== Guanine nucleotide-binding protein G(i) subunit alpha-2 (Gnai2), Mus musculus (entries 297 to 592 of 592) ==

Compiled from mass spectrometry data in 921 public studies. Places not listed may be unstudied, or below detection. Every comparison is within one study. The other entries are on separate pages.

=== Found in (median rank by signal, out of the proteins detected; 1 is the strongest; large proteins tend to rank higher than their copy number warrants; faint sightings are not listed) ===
2-cell embryo: rank 710 of 1800 (2 studies, 570 to 850)
rectus femoris muscle: rank 880 of 2700 (1 study)
hippocampal CA pyramidal cell layer: rank 1000 of 3800 (1 study)
liver: rank 1200 of 4900 (82 studies, middle half 1000 to 1600)
LSK hematopoietic stem and progenitor cells: rank 670 of 1500 (1 study)
KPK cells: rank 1100 of 3700 (1 study)
Purkinje cells: rank 910 of 2600 (1 study)
cancer-associated fibroblasts: rank 1300 of 5500 (1 study)
motor cortex: rank 800 of 2100 (1 study)
LM3 cells: rank 1400 of 5800 (1 study)
flexor digitorum brevis muscle: rank 740 of 1700 (1 study)
colon secretory progenitor cells: rank 620 of 1100 (1 study)
lens fiber cells: rank 890 of 2300 (1 study)
submandibular gland: rank 1200 of 3900 (1 study)
Pfa1 embryonic fibroblasts: rank 820 of 1900 (1 study)
germinal vesicle oocytes: rank 1200 of 3800 (2 studies, 680 to 1600)
mammary tumor cells: rank 1000 of 2800 (2 studies, 440 to 1600)
metaphase II oocytes: rank 770 of 1600 (1 study)
granulosa cells: rank 1100 of 3200 (1 study)
skeletal muscle: rank 1100 of 3500 (14 studies, middle half 1000 to 1700)
Hoxb8-FL cells: rank 1000 of 2600 (1 study)
extensor digitorum longus muscle: rank 1200 of 3400 (2 studies, 960 to 1300)
colon epithelium (Mus musculus with Citrobacter rodentium): rank 1600 of 6300 (1 study)
8-cell embryo: rank 980 of 2400 (3 studies, 710 to 2900)
BMA3.1A7 cells: rank 1500 of 5500 (1 study)
lens: rank 1100 of 3100 (2 studies)
alveolar type 2 cells: rank 1300 of 3700 (1 study)
primary hepatocytes: rank 1500 of 4900 (2 studies, 1400 to 1600)
cochlea: rank 760 of 1300 (1 study)
colon absorptive progenitor cells: rank 870 of 1600 (1 study)
ML-1 cells: rank 1800 of 7000 (1 study)
tibialis anterior muscle: rank 960 of 2000 (3 studies, 580 to 1100)
colon enterocytes: rank 860 of 1500 (1 study)
intestinal organoids: rank 1500 of 4600 (3 studies, 810 to 2200)
quadriceps muscle: rank 1500 of 4200 (2 studies, 1400 to 1500)
MH22a cells: rank 1800 of 6300 (1 study)
colon crypt stem cells: rank 920 of 1600 (1 study)
skeletal muscle fibers: rank 1000 of 1800 (1 study)
hepatocytes: rank 2000 of 6600 (3 studies, 820 to 2400)
embryo head: rank 2100 of 7400 (1 study)
triceps brachii muscle: rank 1100 of 2000 (1 study)
gastrocnemius muscle: rank 1400 of 3100 (6 studies, 780 to 1700)
B16-F10 cells: rank 2200 of 7400 (1 study)
embryo: rank 2000 of 5400 (2 studies, 560 to 3400)
C2C12 myoblasts: rank 1100 of 1700 (1 study)
4-cell embryo: rank 1700 of 3600 (2 studies, 500 to 2900)
muscle: rank 1700 of 3500 (1 study)
cecal contents (microbial community with Mus musculus): rank 1200 of 1800 (1 study)
pancreatic ductal adenocarcinoma xenograft (Homo sapiens with Mus musculus): rank 1500 of 2800 (1 study)
midbrain: rank 2200 of 5100 (1 study)
cerebrospinal fluid: rank 1600 of 2800 (1 study)
muscle-tendon junction: rank 1800 of 3400 (1 study)
morula: rank 2100 of 4300 (2 studies, 970 to 3200)
MII oocytes: rank 2500 of 5200 (3 studies, 500 to 2700)
N9 microglia: rank 2900 of 6300 (1 study)
late 1-cell embryo: rank 2800 of 5200 (2 studies, 2700 to 3000)
late 2-cell embryo: rank 2900 of 5200 (2 studies, 2700 to 3100)
NSC-34 cells: rank 3800 of 6300 (1 study)
mammary xenograft tumor (Homo sapiens with Mus musculus): rank 5600 of 8300 (1 study)

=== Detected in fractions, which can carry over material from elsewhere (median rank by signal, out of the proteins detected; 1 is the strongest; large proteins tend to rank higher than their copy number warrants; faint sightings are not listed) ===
splenic dendritic cells, plasma membrane: rank 7 of 1400 (1 study)
bone marrow-derived macrophages, phagosomes: rank 9 of 2100 (1 study)
T-cell blasts, T-cell immunological synaptosomes: rank 15 of 3300 (1 study)
E0771 LM2 cells, plasma membrane: rank 23 of 3300 (1 study)
induced regulatory T cells, cell surface: rank 24 of 2400 (1 study)
T cells, extracellular vesicles: rank 13 of 620 (1 study)
small intestinal epithelial cells, membranes: rank 49 of 6400 (1 study)
T-cell blasts, exosomes: rank 42 of 3100 (1 study)
C2C12 cells, nucleus: rank 59 of 5800 (1 study)
brain microvessels, microvascular fragments: rank 78 of 9100 (1 study)
4T1 cells, big extracellular vesicles: rank 21 of 620 (1 study)
B16-F1 cells, extracellular vesicles: rank 33 of 1500 (1 study)
spleen, integral membranes: rank 41 of 2200 (1 study)
bone marrow, membranes: rank 84 of 8500 (1 study)
4T1 cells, small extracellular vesicles: rank 54 of 3300 (2 studies, 26 to 82)
RAW264.7 cells, phagosomes: rank 52 of 2800 (1 study)
B16-F10 cells, extracellular vesicles: rank 38 of 1400 (2 studies, 30 to 46)
brain and spinal cord, myelin: rank 71 of 4400 (1 study)
TKE2 cells, extracellular vesicles: rank 40 of 1200 (1 study)
B16-F1R2 cells, extracellular vesicles: rank 46 of 1500 (1 study)
cytotoxic T cells, extracellular vesicles: rank 41 of 1100 (2 studies, 30 to 52)
COPI vesicles: rank 31 of 560 (1 study)
MH-S cells, extracellular vesicles: rank 88 of 4300 (1 study)
lung, integral membranes: rank 64 of 2200 (1 study)
HCA1 hepatocellular carcinoma cells, extracellular vesicles: rank 33 of 560 (1 study)
bone marrow-derived dendritic cells, phagosomes: rank 70 of 2300 (1 study)
dermal microvascular endothelial cells, extracellular vesicles: rank 86 of 3300 (1 study)
mesothelial cells, membranes: rank 130 of 6000 (1 study)
sciatic nerve, myelin: rank 56 of 1000 (1 study)
bone marrow-derived macrophages, extracellular vesicles: rank 52 of 830 (1 study)
tail tendon, soluble fraction: rank 95 of 2600 (1 study)
forebrain, integral membranes: rank 87 of 1900 (1 study)
cultured cancer cell lines, extracellular vesicles: rank 73 of 1400 (1 study)
brain, synaptic vesicles: rank 110 of 3100 (1 study)
lung, nuclear extract: rank 180 of 7400 (1 study)
embryonic fibroblasts, membranes: rank 130 of 3700 (1 study)
dental epithelium, cytoplasm: rank 60 of 790 (1 study)
4T1 cells, extracellular vesicles: rank 78 of 1100 (1 study)
K7M2 cells, extracellular vesicles: rank 63 of 700 (1 study)
brain endothelial cells, extracellular vesicles: rank 170 of 4900 (1 study)
lung, extracellular vesicles: rank 130 of 2600 (1 study)
4T1 cells, microvesicles: rank 56 of 460 (1 study)
brain, membranes: rank 170 of 3900 (3 studies, 99 to 170)
RAW264.7 cells, extracellular vesicles: rank 82 of 930 (1 study)
frontal cortex, synaptosomes: rank 150 of 3000 (1 study)
striatum, extracellular vesicles: rank 80 of 790 (1 study)
spinal cord, insoluble fraction: rank 180 of 3800 (1 study)
urinary bladder, integral membranes: rank 130 of 1800 (1 study)
J774 macrophages, light membranes: rank 180 of 3100 (1 study)
brain, extracellular vesicles: rank 130 of 1700 (4 studies, 78 to 170)
brain, myelin: rank 84 of 640 (5 studies, 30 to 160)
pancreas, soluble fraction: rank 210 of 4000 (1 study)
RAW264.7 cells, exosomes: rank 96 of 790 (1 study)
mouse embryonic fibroblasts, extracellular vesicles: rank 67 of 380 (1 study)
synaptosomes: rank 160 of 2300 (2 studies, 94 to 240)
placenta, extracellular vesicles: rank 120 of 1200 (1 study)
embryonic stem cells, cell surface: rank 110 of 1000 (1 study)
neocortex, polysomes: rank 160 of 2000 (1 study)
GT1-7 cells, light organelle pellet: rank 220 of 3500 (1 study)
splenic dendritic cells, intracellular compartment: rank 140 of 1500 (1 study)
blood plasma, extracellular vesicles: rank 96 of 670 (1 study)
MC3T3-E1 cells, matrix vesicles: rank 150 of 1600 (1 study)
hepatic stellate cells, membranes: rank 240 of 3900 (1 study)
C2C12 cells, cytoplasm: rank 320 of 6900 (1 study)
Melan-A cells, extracellular vesicles: rank 110 of 830 (1 study)
cerebellum, synaptic membranes: rank 220 of 3000 (1 study)
retina, membranes: rank 210 of 2600 (2 studies, 200 to 220)
blood serum, extracellular vesicles (Mus musculus with Leishmania infantum): rank 71 of 280 (1 study)
intestine, integral membranes: rank 190 of 1900 (1 study)
67NR cells, extracellular vesicles: rank 99 of 510 (1 study)
M1 myeloid leukemia cells, cell surface: rank 130 of 800 (1 study)
lung, soluble fraction: rank 200 of 1900 (1 study)
GT1-7 cells, mitochondria: rank 260 of 3400 (1 study)
neocortex, 80S ribosomes: rank 210 of 2200 (1 study)
bone marrow, cytoplasm: rank 390 of 7300 (1 study)
hippocampus, synaptic membranes: rank 250 of 2900 (1 study)
kidney, integral membranes: rank 200 of 1700 (1 study)
striatum, synaptic membranes: rank 240 of 2700 (2 studies, 230 to 260)
heart, integral membranes: rank 160 of 1100 (1 study)
cerebral cortex, synaptic membranes: rank 160 of 1100 (1 study)
kidney, extracted fraction: rank 230 of 2300 (1 study)
heart, membranes: rank 300 of 3800 (2 studies, 290 to 310)
brain, mitochondria: rank 240 of 2400 (3 studies, 200 to 550)
lung, insoluble fraction: rank 240 of 2000 (1 study)
prefrontal cortex, synaptic membranes: rank 300 of 3100 (1 study)
brown adipocytes, mitochondria: rank 320 of 3200 (1 study)
gonadal white adipocytes, culture medium: rank 470 of 6900 (1 study)
inferior colliculus, synaptosome-enriched P2 fraction: rank 390 of 4700 (1 study)
primary myoblasts, cytoplasm: rank 370 of 3800 (1 study)
mast cell intracellular traps, secretome: rank 130 of 440 (1 study)
striatum, synaptosomes: rank 560 of 7800 (1 study)
skeletal muscle, integral membranes: rank 210 of 1100 (1 study)
hippocampus, FACS-sorted mossy fiber synaptosomes: rank 320 of 2400 (1 study)
pluripotent stem cells, chromatin: rank 500 of 5600 (1 study)
heart, decellularized extracellular matrix: rank 350 of 2600 (1 study)
cerebral cortex, synaptoneurosomes: rank 510 of 5500 (2 studies, 450 to 570)
MC3T3-E1 osteoblasts, extracellular vesicles: rank 180 of 650 (1 study)
tail tendon, high salt/SDS extract: rank 240 of 1100 (1 study)
hippocampus, synaptosomes: rank 490 of 3900 (6 studies, 120 to 1100)
cortical neuron neurites, neurites: rank 530 of 4500 (1 study)
bone marrow neutrophils, neutrophil extracellular traps: rank 540 of 4600 (1 study)
liver, extracellular matrix: rank 440 of 2800 (1 study)
heart, mitochondria: rank 380 of 2000 (3 studies, 330 to 460)
embryonic fibroblasts, chromatin gradient fraction 2: rank 380 of 1900 (1 study)
cortical neurons, axons: rank 300 of 1100 (1 study)
testis, 80S ribosomes: rank 330 of 1300 (1 study)
embryonic fibroblasts, chromatin gradient fraction 4: rank 400 of 1900 (1 study)
cerebral cortex, synaptosomes: rank 760 of 6400 (2 studies, 430 to 1100)
astrocytes, culture medium: rank 560 of 3400 (1 study)
bone marrow neutrophils, neutrophil extracellular traps (Mus musculus with SFTS virus): rank 620 of 4200 (1 study)
retina outer nuclear layer, outer nuclear layer: rank 550 of 3200 (1 study)
dental epithelium, nucleus: rank 440 of 2000 (1 study)
cerebellar neurons, axons: rank 330 of 1100 (1 study)
cortical neurons, membranes: rank 460 of 1900 (1 study)
hippocampus, P2 membrane fraction: rank 600 of 2900 (1 study)
hippocampus, cytosol: rank 1000 of 7800 (1 study)
cerebral cortex, cytosol: rank 1000 of 8200 (1 study)
striatum synaptosomes, synaptosomes: rank 590 of 2500 (1 study)
intestinal organoids, mitochondria: rank 620 of 2700 (1 study)
cortical cultures, culture medium: rank 600 of 2500 (1 study)
liver, membranes: rank 730 of 3500 (1 study)
cortical neuron soma, soma: rank 950 of 5800 (1 study)
brown adipose tissue, mitochondria: rank 830 of 4300 (1 study)
heart left ventricle, soluble fraction: rank 790 of 3800 (1 study)
kidney, nuclear extract: rank 1100 of 7200 (1 study)
embryonic stem cells, nucleus: rank 1100 of 6700 (1 study)
cortical cultures, culture medium (Mus musculus with Human alphaherpesvirus 1): rank 660 of 2600 (1 study)
small intestinal epithelial cells, cytosol: rank 930 of 4900 (1 study)
brain, synaptoneurosomes: rank 910 of 4300 (1 study)
epiblast stem cells, chromatin: rank 900 of 4000 (1 study)
iKras PDAC cells, OOPS organic phase: rank 780 of 2600 (1 study)
cancer-associated fibroblasts, culture medium: rank 910 of 3400 (1 study)
liver, cytoplasm: rank 1300 of 6600 (1 study)
embryonic stem cells, cytosol: rank 980 of 3300 (1 study)
liver, nuclear extract: rank 1500 of 6500 (1 study)
gastrocnemius muscle, soluble fraction: rank 1300 of 4300 (1 study)

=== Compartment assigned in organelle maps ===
plasma membrane: cortical neurons, liver, E14TG2a cells

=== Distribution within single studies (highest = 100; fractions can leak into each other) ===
brain 100, kidney 69, liver 33
lung 100, spleen 43, kidney 43, thymus 40
tendon 100, muscle-tendon junction 31, skeletal muscle 27
cultured microglia 100, microglia 77, BV-2 cells 27
brain 100, kidney 53, liver 31
lung 100, brain 72, bone marrow 67, gonadal adipose tissue 67, down to skeletal muscle 13
sciatic nerve 100, dorsal spinal cord 72, dorsal root ganglion 32, paw skin 30
retina 100, rod photoreceptors 8, cone photoreceptors 3
fractions of 4T1 cells: small extracellular vesicles 100, large extracellular vesicles 64, motile vesicles 50, blebbisomes 48, down to 2800 g pellet 39

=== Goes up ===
primary B cells from mouse lymph nodes, activated in culture | rapamycin vs no rapamycin, both with anti-IgM + anti-CD40 + IL-4 | 1.6-fold (n=3)
mouse Ba/F3 cells expressing FLT3-ITD with the insertion in the juxtamembrane domain | quizartinib (24 h) vs untreated | 1.6-fold (n=4)
interscapular brown adipose tissue of mice | high-fat diet vs normal chow diet | 1.3-fold (n=4)
distal colon of mice | treated vs untreated | 1.7-fold (n=8)
mouse embryonic fibroblasts and early iPSC colonies during reprogramming with Yamanaka factors | CYLD-deficient vs wild-type, day 3 of reprogramming | 1.6-fold (n=3)
mouse CCE embryonic stem cells | wild-type LSD1 rescue vs Lsd1 knockout | 1.3-fold (n=4)
mouse embryonic stem cell-derived gastruloids | 96 h vs 0 h | 1.7-fold (n=3)
mouse embryonic stem cell-derived gastruloids | 120 h vs 0 h | 1.6-fold (n=3)
mouse embryonic stem cell-derived gastruloids | 72 h vs 0 h | 1.5-fold (n=3)
neutrophils differentiated from mouse Hoxb8 cells for 4 days vs mouse Hoxb8 cell-derived progenitors, before differentiation | day 4 neutrophils vs day 0 progenitors, control cells | 5.1-fold (n=3)
kidney of adult mice | unilateral ureteral obstruction vs sham operation | 1.8-fold (n=5)
liver of Ldlr-deficient mice | high-fat diet vs regular chow diet, 6 months | 1.6-fold (n=6)
cytoplasmic fraction of livers from 3-month-old C57BL/6 mice | hepatocyte-specific Atg7 knockout vs control | 1.9-fold
cytoplasmic fraction of livers from 3-month-old C57BL/6 mice | hepatocyte Atg7 knockout with p62 S351A vs control | 1.8-fold
oocytes isolated from mouse ovaries | postnatal day 5 vs day 2 | 2.2-fold (n=6)
oocytes isolated from mouse ovaries | postnatal day 15 vs day 10 | 2.2-fold (n=6)
primary hepatocytes isolated from liver of adult male C57BL/6NTac mice and 2D-cultured vs liver of adult male C57BL/6NTac mice | 24 h 2D culture of primary hepatocytes vs whole liver | 4.7-fold (n=8)
serum-free conditioned medium of mouse RAW264.7 macrophage cells | DMXAA (4 h) vs DMSO | 1.6-fold (n=3)
phagosomes isolated from RAW264.7 mouse macrophages | IFN-γ activation vs resting | 1.9-fold (n=3)
microvesicles isolated from culture medium of mouse RAW 264.7 macrophages | Mycobacterium abscessus infection vs uninfected | 1.7-fold (n=3)
sorted male germ cells from mouse testis | round spermatids vs late diplotene spermatocytes | 2.1-fold (n=3)
skin of mice | skin incision vs sham | 1.7-fold (n=3)
spleen of C57BL/6J mice | 4 weeks vs 1 week of age | 1.6-fold (n=10)
tears of adult male mice | corneal abrasion (18 h) vs basal, in Pax6+/- mutant mice | 2-fold (n=5)
testis of 11-month-old male mice | human aromatase overexpression (AROM+) vs wild type | 1.5-fold (n=3)

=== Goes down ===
conditioned medium of lethally irradiated mouse 3T3-J2 fibroblast feeder cells | low-quality vs standard-quality feeder layer, medium at 6 h | 4.5-fold (n=3)
conditioned medium of lethally irradiated mouse 3T3-J2 fibroblast feeder cells | low-quality vs standard-quality feeder layer, medium at 16 h | 2.4-fold (n=3)
secreted proteins in concentrated culture supernatant of mouse 9091 pancreatic cancer cells | trametinib plus nintedanib (3 days) vs untreated | 2.3-fold (n=3)
B cells purified from lymph nodes of adult C57BL/6 mice | anti-IgM + anti-CD40 (40 h) vs naive | 1.5-fold (n=3)
B cells purified from lymph nodes of adult C57BL/6 mice | anti-IgM + anti-CD40 + IL-4 (40 h) vs naive | 1.8-fold (n=3)
B cells purified from lymph nodes of adult C57BL/6 mice | anti-IgM + IL-4 (40 h) vs naive | 1.8-fold (n=3)
blastocysts from C57BL/6J female x PWK/PhJ male mice, cultured in vitro from 8-cell embryos vs full-grown oocytes of C57BL/6J female mice | blastocyst vs full-grown oocyte | 1.7-fold (n=2)
crude mitochondrial fraction from brown adipose tissue of adult mice | cold (6 °C) for 7 days vs thermoneutrality (30 °C) | 1.6-fold (n=3)
primary CD4+ T cells from mice transduced with an empty vector | CD3/CD28 activation for 48 h vs non-stimulated, empty vector | 1.5-fold (n=4)
CD8+ T cells from wild-type mice | CD3/CD28 stimulation for 48 h vs not stimulated, Foxk1 knockout | 1.6-fold (n=4)
mouse embryonic fibroblasts and early iPSC colonies during reprogramming with Yamanaka factors | day 3 vs day 0 of reprogramming, wild-type | 1.5-fold (n=3)
mouse embryonic fibroblasts and early iPSC colonies during reprogramming with Yamanaka factors | day 3 vs day 0 of reprogramming, CYLD-deficient | 1.8-fold (n=3)
epididymal visceral white adipose tissue of mice | 8 weeks high-fat diet vs 8 weeks regular chow | 2.1-fold (n=5)
epididymal visceral white adipose tissue of mice | 4 weeks high-fat diet then 4 weeks chow vs 8 weeks regular chow | 2-fold (n=5)
medium conditioned for 24 h by gonadal white adipose tissue adipocytes from high-fat-diet-fed mice | medium from Atg7 knockout adipocytes vs medium from wild type adipocytes, both on high-fat diet | 1.6-fold (n=4)
liver of C57BL/6J mice | 4 weeks vs 1 week of age | 1.6-fold (n=10)
CD11b-positive microglia isolated from cerebrum of mice | APP NL-G-F knock-in vs wild type, 12 months old | 2-fold (n=3)
oocyte-like cells (mini-oocytes) induced in culture from mouse embryonic stem cells vs fully grown oocytes collected from ovaries of mice | 4F mini-oocytes (day 21) vs in vivo fully grown oocytes | 3.1-fold (n=3)
oocyte-like cells (mini-oocytes) induced in culture from mouse embryonic stem cells vs fully grown oocytes collected from ovaries of mice | 8F mini-oocytes (day 21) vs in vivo fully grown oocytes | 1.8-fold (n=3)
naive CD4+ T cells purified from spleens of mice | 24 h activation with anti-CD3/CD28 vs resting, young mice | 1.9-fold (n=3)
mouse NIH-3T3 fibroblasts | valinomycin with oleic acid vs valinomycin alone | 15-fold (n=3)
pancreatic islets of female mice | beta-cell Vps41 knockout vs floxed control | 1.5-fold (n=3)
sorted male germ cells from mouse testis | early diplotene vs late pachytene spermatocytes | 2.4-fold (n=3)
subcutaneous white adipose tissue of male C57BL/6J mice | cold (5 °C) vs thermoneutral (30 °C), 3 weeks | 1.6-fold (n=5)

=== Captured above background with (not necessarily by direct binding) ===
streptavidin pull-downs of V5-FZD4-BioID from mouse bEnd.3 brain endothelial cells vs streptavidin pull-downs of GFP-BioID from mouse bEnd.3 brain endothelial cells | FZD4-BioID pull-down vs GFP-BioID pull-down | 3.5-fold (n=2)
anti-Strep-tag affinity purifications from activated CD4+ effector T cells of mice | BTLA-OST pull-down vs untagged control pull-down, pervanadate for 30 s | 4.3-fold (n=3)
Strep-Tactin pull-downs from short-term expanded primary CD4+ T cells of mice | CD5-OST pull-down vs wild-type control pull-down, not stimulated | 2.1-fold (n=3)
Strep-Tactin pull-downs from primary CD4+ T cells of mice | CD2-OST pull-down vs untagged wild-type control, non-stimulated | 3-fold (n=3)
Strep-Tactin pull-downs from primary CD4+ T cells of mice | CD2-OST pull-down vs untagged wild-type control, both after 5 min anti-CD2 stimulation | 3-fold (n=3)
anti-FLAG pull-downs from formaldehyde-crosslinked doxycycline-inducible Dppa3-FLAG mouse embryonic stem cells | DPPA3-FLAG anti-FLAG pull-down vs control IgG | 2.1-fold (n=3)
anti-HDAC6 pull-downs from mouse fibroblast cells | HDAC6 pull-down in wild-type vs HDAC6 knockout cells, both infected with influenza A virus | 14-fold (n=3)
streptavidin pull-downs from mouse HT-22 hippocampal cells | BACE1-BirA (24 h biotin) vs sham-transfected control (48 h biotin) | quantified only in BACE1-BirA 24 h (n=3)
streptavidin pull-downs from mouse HT-22 hippocampal cells | BACE1-BirA (48 h biotin) vs sham-transfected control (48 h biotin) | quantified only in BACE1-BirA 48 h (n=3)
acyl-biotin exchange pull-downs from immortalized mouse bone marrow-derived macrophages | hydroxylamine-treated vs no-hydroxylamine control, untreated cells | 4.2-fold (n=3)
acyl-biotin exchange pull-downs from immortalized mouse bone marrow-derived macrophages | hydroxylamine-treated vs no-hydroxylamine control, LPS-stimulated cells | 4.6-fold (n=3)
anti-GFP pull-downs from mouse MIN6 cells expressing GFP-liprin-α1 vs anti-GFP pull-downs from mouse MIN6 cells expressing GFP | GFP-liprin-α1 pull-down vs GFP alone, basal glucose | quantified only in Liprin basal (n=3)

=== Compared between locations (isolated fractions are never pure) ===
extracellular vesicles from mouse 4T1 breast cancer cells | MoVes vs small EVs | 1.7-fold lower (n=3)
Mus musculus brain | MDVs vs parental mitochondria, PINK1 knockout | 7.7-fold lower (n=3)
Mus musculus | brain capillary fraction vs whole brain lysate | 2.2-fold higher (n=4)
Mus musculus | isolated brain endothelial cells vs full brain tissue | 2.9-fold higher (n=4)
Mus musculus | secretory progenitors and deep crypt secretory cells vs stem cells | 2-fold higher (n=3)
Mus musculus | GFP-positive interneurons vs GFP-negative cells, both from sham mice | 2.8-fold lower (n=6)
Mus musculus | GFP-positive interneurons vs GFP-negative cells, both sham | 2.7-fold lower (n=6)
Mus musculus | dorsal spinal cord vs dorsal root ganglia | 2.2-fold higher (n=6)
FACS-sorted cells from mouse embryonic stem cell-derived gastruloids | BFP-positive vs reporter-negative cells | 1.7-fold lower (n=3)
Mus musculus | kidney vs brain | 1.5-fold lower (n=2)
Mus musculus | kidney vs brain | 1.9-fold lower (n=2)
Mus musculus nuclear extract | kidney vs liver, ZT4 | 1.7-fold higher (n=3)
Mus musculus nuclear extract | kidney vs liver, ZT10 | 2.5-fold higher (n=3)
Mus musculus | liver vs brain | 3-fold lower (n=2)
Mus musculus | liver vs brain | 3.3-fold lower (n=2)
Mus musculus | lung vs kidney | 2-fold higher (n=3)
Mus musculus membranes | lung vs liver | 21-fold higher (n=3)
Mus musculus nuclear extract | lung vs liver, ZT7 | 12-fold higher (n=3)
Mus musculus nuclear extract | lung vs liver, ZT10 | 6.8-fold higher (n=3)
mouse neural stem cells | nucleus vs cytosol | 1.7-fold higher (n=4)
Mus musculus | preCFU-E vs preMegE, both wild type | 1.7-fold lower (n=3)
Mus musculus | outer nuclear layer vs photoreceptor segments, in control mice | 3.7-fold higher (n=6)
Mus musculus T-cell blasts | TIS vs parental cell lysate | 25-fold higher (n=3)
Mus musculus T-cell blasts | exosomes vs parental cell lysate | 18-fold higher (n=3)
Mus musculus T-cell blasts | TIS vs parental cell lysate | 26-fold higher (n=3)
Mus musculus T-cell blasts | exosomes vs parental cell lysate | 15-fold higher (n=3)
soleus muscle of mice, dissected into parts | tendon vs muscle-tendon junction | 4.7-fold higher (n=4)

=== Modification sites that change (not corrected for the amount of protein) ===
S16 phosphorylation (P08752): isolated pancreatic islets of mice | norepinephrine (30 min) vs untreated | 4-fold higher (n=3)
Y321 phosphorylation (P08752): mouse embryonic fibroblast lysate immobilized on beads, on-bead in vitro kinase assay | wild-type ULK1 vs kinase-dead ULK1 | 11-fold lower (n=3)
Y69 phosphotyrosine (P08752): mouse NMuMG mammary epithelial cells stably expressing the indicated construct | Fgfr2 lacking exon 18 vs full-length Fgfr2 | 4-fold higher (n=3)